== PP_2131 – ABC transporter, ATP-binding protein in Pseudomonas putida ==

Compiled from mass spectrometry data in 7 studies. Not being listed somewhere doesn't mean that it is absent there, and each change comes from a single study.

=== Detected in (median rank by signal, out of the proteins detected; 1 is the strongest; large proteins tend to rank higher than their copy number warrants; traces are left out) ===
* cultured cells [#480 of 1800 (7 studies, 350 to 710)]

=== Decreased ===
* 24 h vs 8 h in deepwell plates — Pseudomonas putida KT2440 engineered strain 2595 — 1.8x (n=3)
* 48 h vs 8 h in deepwell plates — Pseudomonas putida KT2440 engineered strain 2595 — 1.7x (n=3)
* CRISPRi of PP_0813, PP_0815, PP_1317 vs control strain — Pseudomonas putida KT2440 isoprenol-producing CRISPRi strains — 1.5x (n=3)